**Proteins of human cerebrospinal fluid from control individuals [1-192 of 1344]**

Cerebrospinal fluid (CSF) from control individuals was digested and measured by data-independent acquisition on a trapped ion mobility mass spectrometer. CSF bathes the brain and spinal cord. Most of its protein comes from blood plasma, and the rest is made by the choroid plexus, meninges and brain cells, which is why CSF is searched for markers of neurological disease.

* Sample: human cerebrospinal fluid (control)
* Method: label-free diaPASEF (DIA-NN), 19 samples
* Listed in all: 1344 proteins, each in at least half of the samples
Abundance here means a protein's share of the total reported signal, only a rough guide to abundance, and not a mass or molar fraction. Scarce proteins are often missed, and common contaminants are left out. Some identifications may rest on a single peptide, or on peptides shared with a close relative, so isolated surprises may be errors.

rank,gene_name,accession,abundance (ppm)
1,ALB,P02768,95000
2,PTGDS,P41222,57000
3,APOE,P02649,54000
4,TF,P02787,47000
5,IGHG1,P01857,40000
6,TTR,P02766,35000
7,APOA1,P02647,30000
8,IGHG2,P01859,28000
9,CST3,P01034,26000
10,ORM1,P02763,18000
11,IGKC,P01834,13000
12,CLU,P10909,13000
13,HP,P00738,13000
14,APOD,P05090,12000
15,IGLC2,P0DOY2,11000
16,SERPINA1,P01009,10000
17,GSN,P06396,10000
18,HPX,P02790,9900
19,AGT,P01019,9600
20,SERPINA3,P01011,9000
21,B2M,P61769,8600
22,C3,P01024,8200
23,IGHV3-33,P01772,8000
24,IGHA1,P01876,7500
25,DKK3,Q9UBP4,7400
26,CNDP1,Q96KN2,7200
27,VTN,P04004,7000
28,IGHG3,P01860,6700
29,A2M,P01023,6500
30,APOA2,P02652,6200
31,FBLN1,P23142,5900
32,APOH,P02749,5700
33,AZGP1,P25311,5300
34,APLP1,P51693,5300
35,KLK6,Q92876,5100
36,C4B_2,C4B_2,5000
37,CP,P00450,4800
38,EFEMP1,Q12805,4800
39,PSAP,P07602,4800
40,IGLC3,P0DOY3,4700
41,SERPING1,P05155,4500
42,SERPINF1,P36955,4300
43,AHSG,P02765,4300
44,GC,P02774,4000
45,CHGB,P05060,4000
46,CHGA,P10645,4000
47,RNASE1,P07998,3700
48,SPP1,P10451,3400
49,TEK,Q02763,3400
50,CFH,P08603,3300
51,PRNP,PRNP,3200
52,CLEC3B,P05452,3000
53,SERPINC1,P01008,2900
54,LGALS3BP,Q08380,2900
55,CD59,P13987,2900
56,BCAN,Q96GW7,2900
57,RTN4R,Q9BZR6,2800
58,NPC2,P61916,2800
59,HRG,P04196,2700
60,SCG5,P05408,2700
61,CFB,P00751,2600
62,FN1,P02751,2600
63,ENPP2,Q13822,2500
64,IGFBP6,P24592,2500
65,IGFBP7,Q16270,2400
66,B4GALT2,O60909,2400
67,CLSTN1,O94985,2300
68,APP,P05067,2200
69,ASS1,P00966,2200
70,NCAM1,P13591,2200
71,APOA4,P06727,2200
72,VGF,O15240,2200
73,PCSK1N,Q9UHG2,2100
74,NRCAM,Q92823,2100
75,OGN,P20774,2100
76,FTO,Q9C0B1,2000
77,SPARCL1,Q14515,2000
78,IGKV2-28,A0A075B6P5,2000
79,ORM2,P19652,2000
80,LSAMP,Q13449,1900
81,PCOLCE,Q15113,1900
82,MGP,P08493,1800
83,SPINK5,Q9NQ38,1800
84,IGKV4-1,P06312,1800
85,SCG3,Q8WXD2,1800
86,A1BG,P04217,1800
87,KNG1,P01042,1700
88,IGLL5,B9A064,1600
89,FAM3C,Q92520,1600
90,CNTN1,Q12860,1600
91,FGG,P02679,1600
92,AMBP,P02760,1600
93,RBP4,P02753,1600
94,PGLYRP2,Q96PD5,1600
95,FGB,P02675,1500
96,CHL1,O00533,1500
97,IGHV3-9,P01782,1500
98,PLTP,P55058,1400
99,NELL2,Q99435,1400
100,GPX3,P22352,1400
101,IGFBP2,P18065,1400
102,SOD1,P00441,1400
103,CD44,P16070,1400
104,C1S,P09871,1400
105,CPE,P16870,1300
106,LRG1,P02750,1300
107,CTSD,P07339,1300
108,IGF2,P01344,1300
109,F2,P00734,1300
110,EPHA4,P54764,1300
111,IGHV3-30,P01768,1300
112,C1QC,P02747,1300
113,FGA,P02671,1300
114,PLG,P00747,1300
115,FAHD1,Q6P587,1200
116,IGHA2,P01877,1200
117,PAM,P19021,1200
118,AFM,P43652,1100
119,IGKV3D-7,A0A0C4DH55,1100
120,IGHV1-18,A0A0C4DH31,1000
121,CDH13,P55290,1000
122,SAA4,P35542,1000
123,THY1,P04216,1000
124,SERPINF2,P08697,990
125,IGKV3-11,P04433,980
126,PEBP1,P30086,970
127,LAMP2,P13473,950
128,NTM,Q9P121,940
129,C7,P10643,930
130,PSMD5,Q16401,920
131,PIK3IP1,Q96FE7,920
132,C1QB,P02746,910
133,TIMP1,P01033,880
134,CADM4,Q8NFZ8,880
135,NPTX1,Q15818,870
136,IGHG4,P01861,870
137,IGKV3-15,P01624,850
138,SERPINA6,P08185,850
139,ATP6AP1,Q15904,830
140,FCGBP,Q9Y6R7,770
141,CDH2,P19022,770
142,DNER,Q8NFT8,770
143,IGLV1-47,P01700,750
144,IQGAP1,P46940,740
145,CD14,P08571,730
146,NPTXR,O95502,730
147,OPCML,Q14982,730
148,ITIH2,P19823,710
149,LUM,P51884,710
150,C9,P02748,710
151,PROS1,P07225,710
152,SCG2,P13521,700
153,SLITRK3,O94933,700
154,C4A,P0C0L4,700
155,SERPIND1,P05546,700
156,ADAM22,Q9P0K1,690
157,BTD,P43251,690
158,IGLV3-9,A0A075B6K5,690
159,LDHB,P07195,670
160,NBL1,P41271,660
161,CFD,P00746,660
162,SEMA7A,O75326,650
163,CADM3,Q8N126,630
164,PENK,P01210,630
165,CLSTN3,Q9BQT9,630
166,PLEKHA2,Q9HB19,630
167,RELN,P78509,620
168,NRXN2,NRXN2,600
169,ADAM8,P78325,600
170,NCAN,O14594,600
171,PIANP,Q8IYJ0,600
172,TMSB4X,P62328,600
173,SOD3,P08294,590
174,CFI,P05156,590
175,SORCS3,Q9UPU3,570
176,C1R,P00736,560
177,IGLL1,P15814,560
178,ECM1,Q16610,560
179,C1QA,P02745,550
180,GTF2IRD2,Q86UP8,550
181,CACNA2D1,P54289,550
182,APLP2,Q06481,540
183,MOG,Q16653,540
184,NRXN3,NRXN3,530
185,COL18A1,P39060,530
186,F12,P00748,530
187,LCAT,P04180,520
188,ITIH4,Q14624,520
189,NCAM2,O15394,520
190,COL6A1,P12109,520
191,CHI3L1,P36222,500
192,NEGR1,Q7Z3B1,500

Albumin, transferrin and immunoglobulins from plasma rank near the top, alongside proteins made locally in the brain such as prostaglandin D synthase (beta-trace), apolipoprotein E, transthyretin and cystatin C. Neurosecretory chromogranins and the amyloid precursor relative APLP1 are also among the more abundant rows, consistent with release from neurons.